Protein differences between human 2102Ep embryonal carcinoma cells and foreskin fibroblasts (1 to 239 of 1913)

2102Ep embryonal carcinoma cells come from a testicular germ cell tumour and behave much like pluripotent embryonic stem cells. Here they were compared with human foreskin fibroblasts, a differentiated somatic cell type. Whole-cell extracts of each were analysed by label-free shotgun mass spectrometry.

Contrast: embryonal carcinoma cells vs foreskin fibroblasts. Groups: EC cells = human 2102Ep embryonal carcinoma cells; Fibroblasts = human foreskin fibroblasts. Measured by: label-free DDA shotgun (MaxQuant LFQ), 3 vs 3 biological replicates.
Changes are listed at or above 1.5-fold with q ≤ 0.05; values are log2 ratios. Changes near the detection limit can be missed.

Of 3149 proteins compared, 884 were higher and 1029 lower in “EC cells” than in “Fibroblasts”.

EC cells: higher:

| symbol | accession | description | log2 fold change | same direction in |
| --- | --- | --- | --- | --- |
| RCC2 | Q9P258 | Protein RCC2 | +8.7 | 3/3 |
| MSH6 | P52701 | DNA mismatch repair protein Msh6 | +7.8 | 3/3 |
| SLC2A3/SLC2A14 | P11169 | Solute carrier family 2, facilitated glucose transporter member 3 | +7.1 | 3/3 |
| KRT19 | P08727 | Keratin, type I cytoskeletal 19 | +7.0 | 3/3 |
| KRT8 | P05787 | Keratin, type II cytoskeletal 8 | +6.3 | 3/3 |
| KRT18 | P05783 | Keratin, type I cytoskeletal 18 | +6.2 | 3/3 |
| KPNA2 | P52292 | Importin subunit alpha-1 | +6.0 | 3/3 |
| AK4 | P27144 | Adenylate kinase 4, mitochondrial | +6.0 | 3/3 |
| PES1 | O00541 | Pescadillo homolog | +5.5 | 3/3 |
| PPM1G | O15355 | Protein phosphatase 1G | +5.4 | 3/3 |
| NIP7 | Q9Y221 | 60S ribosome subunit biogenesis protein NIP7 homolog | +5.3 | 3/3 |
| XPO5 | Q9HAV4 | Exportin-5 | +5.3 | 3/3 |
| MCM6 | Q14566 | DNA replication licensing factor MCM6 | +5.2 | 3/3 |
| MCM5 | P33992 | DNA replication licensing factor MCM5 | +5.2 | 3/3 |
| FEN1 | P39748 | Flap endonuclease 1 | +5.2 | 3/3 |
| SMS | P52788 | Spermine synthase | +5.1 | 3/3 |
| IGF2BP1 | Q9NZI8 | Insulin-like growth factor 2 mRNA-binding protein 1 | +5.1 | 3/3 |
| PDCD11 | Q14690 | Protein RRP5 homolog | +5.0 | 3/3 |
| AASS | Q9UDR5 | Alpha-aminoadipic semialdehyde synthase, mitochondrial | +4.9 | 3/3 |
| CMAS | Q8NFW8 | N-acylneuraminate cytidylyltransferase | +4.8 | 3/3 |
| TCEA1 | P23193 | Transcription elongation factor A protein 1 | +4.8 | 3/3 |
| MCM2 | P49736 | DNA replication licensing factor MCM2 | +4.8 | 3/3 |
| YARS2 | Q9Y2Z4 | Tyrosine--tRNA ligase, mitochondrial | +4.7 | 3/3 |
| FKBP4 | Q02790 | Peptidyl-prolyl cis-trans isomerase FKBP4 | +4.6 | 3/3 |
| NASP | P49321 | Nuclear autoantigenic sperm protein | +4.5 | 3/3 |
| MTREX | P42285 | Exosome RNA helicase MTR4 | +4.5 | 3/3 |
| EMG1 | Q92979 | Ribosomal RNA small subunit methyltransferase NEP1 | +4.5 | 3/3 |
| DDX18 | Q9NVP1 | ATP-dependent RNA helicase DDX18 | +4.5 | 3/3 |
| MCM4 | P33991 | DNA replication licensing factor MCM4 | +4.4 | 3/3 |
| CPQ | Q9Y646 | Carboxypeptidase Q | +4.4 | 3/3 |
| SMARCA5 | O60264 | SWI/SNF-related matrix-associated actin-dependent regulator of chromatin subfamily A member 5 | +4.4 | 3/3 |
| NPM3 | O75607 | Nucleoplasmin-3 | +4.3 | 3/3 |
| AGL | P35573 | Glycogen debranching enzyme | +4.2 | 3/3 |
| RPA1 | P27694 | Replication protein A 70 kDa DNA-binding subunit | +4.2 | 3/3 |
| PARP1 | P09874 | Poly [ADP-ribose] polymerase 1 | +4.1 | 3/3 |
| TCOF1 | Q13428 | Treacle protein | +4.1 | 3/3 |
| DDX21 | Q9NR30 | Nucleolar RNA helicase 2 | +4.1 | 3/3 |
| POLR2A | P24928 | DNA-directed RNA polymerase II subunit RPB1 | +4.1 | 3/3 |
| HEATR1 | Q9H583 | HEAT repeat-containing protein 1 | +4.0 | 3/3 |
| MCM3 | P25205 | DNA replication licensing factor MCM3 | +3.9 | 3/3 |
| STAG2 | Q8N3U4 | Cohesin subunit SA-2 | +3.9 | 3/3 |
| DDX27 | Q96GQ7 | Probable ATP-dependent RNA helicase DDX27 | +3.9 | 3/3 |
| BLMH | Q13867 | Bleomycin hydrolase | +3.9 | 3/3 |
| MT1F | P04733 | Metallothionein-1F | +3.9 | 3/3 |
| PSAT1 | Q9Y617 | Phosphoserine aminotransferase | +3.8 | 3/3 |
| CBS | P35520 | Cystathionine beta-synthase | +3.7 | 3/3 |
| NSUN2 | Q08J23 | RNA cytosine C(5)-methyltransferase NSUN2 | +3.7 | 3/3 |
| CHD4 | Q14839 | Chromodomain-helicase-DNA-binding protein 4 | +3.6 | 3/3 |
| RRP12 | Q5JTH9 | RRP12-like protein | +3.5 | 3/3 |
| TIGAR | Q9NQ88 | Fructose-2,6-bisphosphatase TIGAR | +3.4 | 3/3 |
| BLM | P54132 | RecQ-like DNA helicase BLM | +3.4 | 3/3 |
| FAM136A | Q96C01 | Protein FAM136A | +3.4 | 3/3 |
| WDR12 | Q9GZL7 | Ribosome biogenesis protein WDR12 | +3.4 | 3/3 |
| TFAM | Q00059 | Transcription factor A, mitochondrial | +3.3 | 3/3 |
| ASNS | P08243 | Asparagine synthetase [glutamine-hydrolyzing] | +3.3 | 3/3 |
| MCM7 | P33993 | DNA replication licensing factor MCM7 | +3.3 | 3/3 |
| SUPT6H | Q7KZ85 | Transcription elongation factor SPT6 | +3.3 | 3/3 |
| SMARCA4 | P51532 | SWI/SNF-related matrix-associated actin-dependent regulator of chromatin subfamily A member 4 | +3.3 | 3/3 |
| SLC2A1 | P11166 | Solute carrier family 2, facilitated glucose transporter member 1 | +3.2 | 3/3 |

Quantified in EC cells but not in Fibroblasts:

| gene | accession | description | replicates detected |
| --- | --- | --- | --- |
| LIN28A | Q9H9Z2 | Protein lin-28 homolog A | 3/3 |
| DNMT3B | Q9UBC3 | DNA (cytosine-5)-methyltransferase 3B | 3/3 |
| MSH2 | P43246 | DNA mismatch repair protein Msh2 | 3/3 |
| L1TD1 | Q5T7N2 | LINE-1 type transposase domain-containing protein 1 | 3/3 |
| NLRP2 | Q9NX02 | NACHT, LRR and PYD domains-containing protein 2 | 3/3 |
| LCP1 | P13796 | Plastin-2 | 3/3 |
| HMGB3 | O15347 | High mobility group protein B3 | 3/3 |
| GDF3 | Q9NR23 | Growth/differentiation factor 3 | 3/3 |
| MDN1 | Q9NU22 | Midasin | 3/3 |
| PLBD1 | Q6P4A8 | Phospholipase B-like 1 | 3/3 |
| GLDC | P23378 | Glycine dehydrogenase (decarboxylating), mitochondrial | 3/3 |
| UPP1 | Q16831 | Uridine phosphorylase 1 | 3/3 |
| L1RE1 | Q9UN81 | LINE-1 retrotransposable element ORF1 protein | 3/3 |
| UTF1 | Q5T230 | Undifferentiated embryonic cell transcription factor 1 | 3/3 |
| CEBPZ | Q03701 | CCAAT/enhancer-binding protein zeta | 3/3 |
| WDHD1 | O75717 | WD repeat and HMG-box DNA-binding protein 1 | 3/3 |
| DNMT3A | Q9Y6K1 | DNA (cytosine-5)-methyltransferase 3A | 3/3 |
| EPPK1 | P58107 | Epiplakin | 3/3 |
| PODXL | O00592 | Podocalyxin | 3/3 |
| CPVL | Q9H3G5 | Probable serine carboxypeptidase CPVL | 3/3 |
| DDX47 | Q9H0S4 | Probable ATP-dependent RNA helicase DDX47 | 3/3 |
| EPCAM | P16422 | Epithelial cell adhesion molecule | 3/3 |
| ISG15 | P05161 | Ubiquitin-like protein ISG15 | 3/3 |
| DNMT3L | Q9UJW3 | DNA (cytosine-5)-methyltransferase 3-like | 3/3 |
| NOLC1 | Q14978 | Nucleolar and coiled-body phosphoprotein 1 | 3/3 |
| NOC2L | Q9Y3T9 | Nucleolar complex protein 2 homolog | 3/3 |
| WBP11 | Q9Y2W2 | WW domain-binding protein 11 | 3/3 |
| TRIM71 | Q2Q1W2 | E3 ubiquitin-protein ligase TRIM71 | 3/3 |
| HELLS | Q9NRZ9 | Lymphoid-specific helicase | 3/3 |
| VSNL1 | P62760 | Visinin-like protein 1 | 3/3 |
| DPPA4 | Q7L190 | Developmental pluripotency-associated protein 4 | 3/3 |
| ZNF462 | Q96JM2 | Zinc finger protein 462 | 3/3 |
| NHERF1 | O14745 | Na(+)/H(+) exchange regulatory cofactor NHE-RF1 | 3/3 |
| NCAPD2 | Q15021 | Condensin complex subunit 1 | 3/3 |
| SEC23B | Q15437 | Protein transport protein Sec23B | 3/3 |
| ELAC2 | Q9BQ52 | Zinc phosphodiesterase ELAC protein 2 | 3/3 |
| CROCC | Q5TZA2 | Rootletin | 3/3 |
| LIN28B | Q6ZN17 | Protein lin-28 homolog B | 3/3 |
| HMGN3 | Q15651 | High mobility group nucleosome-binding domain-containing protein 3 | 3/3 |
| ARRB1 | P49407 | Beta-arrestin-1 | 3/3 |
| JUP | P14923 | Junction plakoglobin | 3/3 |
| PSPH | P78330 | Phosphoserine phosphatase | 3/3 |
| SLC16A1 | P53985 | Monocarboxylate transporter 1 | 3/3 |
| BCCIP | Q9P287 | BRCA2 and CDKN1A-interacting protein | 3/3 |
| EML4 | Q9HC35 | Echinoderm microtubule-associated protein-like 4 | 3/3 |
| CTH | P32929 | Cystathionine gamma-lyase | 3/3 |
| UBE2O | Q9C0C9 | (E3-independent) E2 ubiquitin-conjugating enzyme | 3/3 |
| DNMT1 | P26358 | DNA (cytosine-5)-methyltransferase 1 | 3/3 |
| PPAT | Q06203 | Amidophosphoribosyltransferase | 3/3 |
| HAT1 | O14929 | Histone acetyltransferase type B catalytic subunit | 3/3 |
| CIAPIN1 | Q6FI81 | Anamorsin | 3/3 |
| F11R | Q9Y624 | Junctional adhesion molecule A | 3/3 |
| MTA3 | Q9BTC8 | Metastasis-associated protein MTA3 | 3/3 |
| PPM1B | O75688 | Protein phosphatase 1B | 3/3 |
| RRP9 | O43818 | U3 small nucleolar RNA-interacting protein 2 | 3/3 |
| NUP210 | Q8TEM1 | Nuclear pore membrane glycoprotein 210 | 3/3 |
| PIN4 | Q9Y237 | Peptidyl-prolyl cis-trans isomerase NIMA-interacting 4 | 3/3 |
| CYP2S1 | Q96SQ9 | Cytochrome P450 2S1 | 3/3 |
| PLEKHA5 | Q9HAU0 | Pleckstrin homology domain-containing family A member 5 | 3/3 |
| NOL11 | Q9H8H0 | Nucleolar protein 11 | 3/3 |

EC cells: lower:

| gene | protein id | protein | log2 fold change | same direction in |
| --- | --- | --- | --- | --- |
| ALDH1A1 | P00352 | Aldehyde dehydrogenase 1A1 | -7.7 | 2/2 |
| UTRN | P46939 | Utrophin | -6.3 | 2/2 |
| PTGIS | Q16647 | Prostacyclin synthase | -6.1 | 2/2 |
| MYOF | Q9NZM1 | Myoferlin | -5.7 | 3/3 |
| CAT | P04040 | Catalase | -5.7 | 2/2 |
| PDGFRB | P09619 | Platelet-derived growth factor receptor beta | -5.5 | 2/2 |
| COL1A1 | P02452 | Collagen alpha-1(I) chain | -5.5 | 2/2 |
| ITGAV | P06756 | Integrin alpha-V | -5.5 | 2/2 |
| COL1A2 | P08123 | Collagen alpha-2(I) chain | -5.4 | 3/3 |
| LRP1 | Q07954 | Prolow-density lipoprotein receptor-related protein 1 | -5.4 | 3/3 |
| FKBP9 | O95302 | Peptidyl-prolyl cis-trans isomerase FKBP9 | -5.4 | 3/3 |
| SNX9 | Q9Y5X1 | Sorting nexin-9 | -5.3 | 3/3 |
| ADD3 | Q9UEY8 | Gamma-adducin | -5.1 | 2/2 |
| B2M | P61769 | Beta-2-microglobulin | -5.0 | 2/2 |
| GPX8 | Q8TED1 | Probable glutathione peroxidase 8 | -5.0 | 3/3 |
| EHD3 | Q9NZN3 | EH domain-containing protein 3 | -5.0 | 3/3 |
| PLOD3 | O60568 | Multifunctional procollagen lysine hydroxylase and glycosyltransferase LH3 | -5.0 | 3/3 |
| SUN2 | Q9UH99 | SUN domain-containing protein 2 | -5.0 | 2/2 |
| CTSK | P43235 | Cathepsin K | -4.9 | 2/2 |
| LPP | Q93052 | Lipoma-preferred partner | -4.8 | 3/3 |
| ECE1 | P42892 | Endothelin-converting enzyme 1 | -4.7 | 3/3 |
| AHNAK | Q09666 | Neuroblast differentiation-associated protein AHNAK | -4.7 | 3/3 |
| DNAJC13 | O75165 | DnaJ homolog subfamily C member 13 | -4.6 | 3/3 |
| STAT6 | P42226 | Signal transducer and activator of transcription 6 | -4.6 | 3/3 |
| NNMT | P40261 | Nicotinamide N-methyltransferase | -4.6 | 3/3 |
| PSMD5 | Q16401 | 26S proteasome non-ATPase regulatory subunit 5 | -4.6 | 3/3 |
| FABP3 | P05413 | Fatty acid-binding protein, heart | -4.5 | 3/3 |
| FAP | Q12884 | Prolyl endopeptidase FAP | -4.4 | 3/3 |
| PDIA5 | Q14554 | Protein disulfide-isomerase A5 | -4.4 | 3/3 |
| KCTD12 | Q96CX2 | BTB/POZ domain-containing protein KCTD12 | -4.3 | 3/3 |
| MME | P08473 | Neprilysin | -4.2 | 3/3 |
| MYO1C | O00159 | Unconventional myosin-Ic | -4.2 | 3/3 |
| CAMK2D | Q13557 | Calcium/calmodulin-dependent protein kinase type II subunit delta | -4.2 | 3/3 |
| PTK7 | Q13308 | Inactive tyrosine-protein kinase 7 | -4.2 | 3/3 |
| CAVIN3 | Q969G5 | Caveolae-associated protein 3 | -4.1 | 3/3 |
| AKR1C2 | P52895 | Aldo-keto reductase family 1 member C2 | -4.1 | 3/3 |
| SNTB2 | Q13425 | Beta-2-syntrophin | -4.0 | 3/3 |
| ASPH | Q12797 | Aspartyl/asparaginyl beta-hydroxylase | -4.0 | 3/3 |
| MAP1A | P78559 | Microtubule-associated protein 1A | -3.9 | 3/3 |
| HSPB6 | O14558 | Heat shock protein beta-6 | -3.9 | 3/3 |
| PARP4 | Q9UKK3 | Protein mono-ADP-ribosyltransferase PARP4 | -3.9 | 3/3 |
| H6PD | O95479 | GDH/6PGL endoplasmic bifunctional protein | -3.8 | 2/2 |
| SQOR | Q9Y6N5 | Sulfide:quinone oxidoreductase, mitochondrial | -3.8 | 3/3 |
| LGALS3 | P17931 | Galectin-3 | -3.8 | 3/3 |
| CAV2 | P51636 | Caveolin-2 | -3.7 | 3/3 |
| ATP2B4 | P23634 | Plasma membrane calcium-transporting ATPase 4 | -3.7 | 3/3 |
| INF2 | Q27J81 | Inverted formin-2 | -3.7 | 3/3 |
| CAST | P20810 | Calpastatin | -3.7 | 3/3 |
| TSPO | P30536 | Translocator protein | -3.7 | 3/3 |
| PLCD1 | P51178 | 1-phosphatidylinositol 4,5-bisphosphate phosphodiesterase delta-1 | -3.7 | 2/2 |
| MYL9 | P24844 | Myosin regulatory light polypeptide 9 | -3.7 | 3/3 |
| PTGS1 | P23219 | Prostaglandin G/H synthase 1 | -3.6 | 2/2 |
| MYLK | Q15746 | Myosin light chain kinase, smooth muscle | -3.6 | 3/3 |
| CD59 | P13987 | CD59 glycoprotein | -3.6 | 3/3 |
| FAM114A1 | Q8IWE2 | Protein NOXP20 | -3.6 | 2/2 |
| EHD2 | Q9NZN4 | EH domain-containing protein 2 | -3.6 | 3/3 |
| MVP | Q14764 | Major vault protein | -3.6 | 3/3 |
| NPTN | Q9Y639 | Neuroplastin | -3.5 | 3/3 |
| CAPN2 | P17655 | Calpain-2 catalytic subunit | -3.5 | 3/3 |
| FN1 | P02751 | Fibronectin | -3.5 | 2/2 |

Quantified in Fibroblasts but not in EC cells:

| symbol | accession | protein | replicates detected |
| --- | --- | --- | --- |
| MRC2 | Q9UBG0 | C-type mannose receptor 2 | 3/3 |
| AKR1C1 | Q04828 | Aldo-keto reductase family 1 member C1 | 3/3 |
| CCDC80 | Q76M96 | Coiled-coil domain-containing protein 80 | 3/3 |
| DCN | P07585 | Decorin | 3/3 |
| ADH1B/ADH1A | P00325 | All-trans-retinol dehydrogenase [NAD(+)] ADH1B | 3/3 |
| FYCO1 | Q9BQS8 | FYVE and coiled-coil domain-containing protein 1 | 3/3 |
| ALDH1L2 | Q3SY69 | Mitochondrial 10-formyltetrahydrofolate dehydrogenase | 3/3 |
| MYO1D | O94832 | Unconventional myosin-Id | 3/3 |
| SOD3 | P08294 | Extracellular superoxide dismutase [Cu-Zn] | 3/3 |
| MAPK15 | Q8TD08 | Mitogen-activated protein kinase 15 | 3/3 |
| FBLN1 | P23142 | Fibulin-1 | 3/3 |
| AHNAK2 | Q8IVF2 | Protein AHNAK2 | 3/3 |
| RAI14 | Q9P0K7 | Ankycorbin | 3/3 |
| TNS1 | Q9HBL0 | Tensin-1 | 3/3 |
| ECI2 | O75521 | Enoyl-CoA delta isomerase 2 | 3/3 |
| ERAP1 | Q9NZ08 | Endoplasmic reticulum aminopeptidase 1 | 3/3 |
| MVD | P53602 | Diphosphomevalonate decarboxylase | 3/3 |
| RECK | O95980 | Reversion-inducing cysteine-rich protein with Kazal motifs | 3/3 |
| CD47 | Q08722 | Leukocyte surface antigen CD47 | 3/3 |
| PLPP3 | O14495 | Phospholipid phosphatase 3 | 3/3 |
| PALM2AKAP2 | Q9Y2D5 | PALM2-AKAP2 fusion protein | 3/3 |
| GPAA1 | O43292 | GPI-anchor transamidase component GPAA1 | 3/3 |
| DDR2 | Q16832 | Discoidin domain-containing receptor 2 | 3/3 |
| SCCPDH | Q8NBX0 | Saccharopine dehydrogenase-like oxidoreductase | 3/3 |
| EGFR | P00533 | Epidermal growth factor receptor | 3/3 |
| TMEM119 | Q4V9L6 | Transmembrane protein 119 | 3/3 |
| CMSS1 | Q9BQ75 | Protein CMSS1 | 3/3 |
| ALCAM | Q13740 | CD166 antigen | 3/3 |
| H1-10 | Q92522 | Histone H1.10 | 3/3 |
| AKR1D1 | P51857 | Aldo-keto reductase family 1 member D1 | 3/3 |
| PLXNB2 | O15031 | Plexin-B2 | 3/3 |
| TMOD1 | P28289 | Tropomodulin-1 | 3/3 |
| LMO7 | Q8WWI1 | LIM domain only protein 7 | 3/3 |
| DAB2 | P98082 | Disabled homolog 2 | 3/3 |
| BCAT2 | O15382 | Branched-chain-amino-acid aminotransferase, mitochondrial | 3/3 |
| NEK9 | Q8TD19 | Serine/threonine-protein kinase Nek9 | 3/3 |
| FBN1 | P35555 | Fibrillin-1 | 3/3 |
| PCYT2 | Q99447 | Ethanolamine-phosphate cytidylyltransferase | 3/3 |
| FNDC3A | Q9Y2H6 | Fibronectin type-III domain-containing protein 3A | 3/3 |
| ELOVL1 | Q9BW60 | Very long chain fatty acid elongase 1 | 3/3 |
| MBNL1/MBNL2 | Q9NR56 | Muscleblind-like protein 1 | 3/3 |
| PCOLCE | Q15113 | Procollagen C-endopeptidase enhancer 1 | 3/3 |
| POGLUT3 | Q7Z4H8 | Protein O-glucosyltransferase 3 | 3/3 |
| ESYT2 | A0FGR8 | Extended synaptotagmin-2 | 3/3 |
| TNKS1BP1 | Q9C0C2 | 182 kDa tankyrase-1-binding protein | 3/3 |
| C1R | P00736 | Complement C1r subcomponent | 3/3 |
| DHRS7 | Q9Y394 | Dehydrogenase/reductase SDR family member 7 | 3/3 |
| RFTN1 | Q14699 | Raftlin | 3/3 |
| LXN | Q9BS40 | Latexin | 3/3 |
| LMOD1 | P29536 | Leiomodin-1 | 3/3 |
| PGM5 | Q15124 | Phosphoglucomutase-like protein 5 | 3/3 |
| IVD | P26440 | Isovaleryl-CoA dehydrogenase, mitochondrial | 3/3 |
| FARP1 | Q9Y4F1 | FERM, ARHGEF and pleckstrin domain-containing protein 1 | 3/3 |
| DES | P17661 | Desmin | 3/3 |
| FKBP7 | Q9Y680 | Peptidyl-prolyl cis-trans isomerase FKBP7 | 3/3 |
| CRAT | P43155 | Carnitine O-acetyltransferase | 3/3 |
| SDF4 | Q9BRK5 | 45 kDa calcium-binding protein | 3/3 |
| CYBRD1 | Q53TN4 | Plasma membrane ascorbate-dependent reductase CYBRD1 | 3/3 |
| CYB5A | P00167 | Cytochrome b5 | 3/3 |
| SYNC | Q9H7C4 | Syncoilin | 3/3 |

LIN28A, DNMT3B, L1TD1 and GDF3, all associated with pluripotency, were detected only in the carcinoma cells, and keratins 8, 18 and 19 are far higher. Fibroblasts instead show collagen I chains, PDGF receptor beta, decorin and fibroblast activation protein. Beta-2-microglobulin is much lower in the carcinoma cells, in keeping with the low MHC class I levels typical of embryonal cells.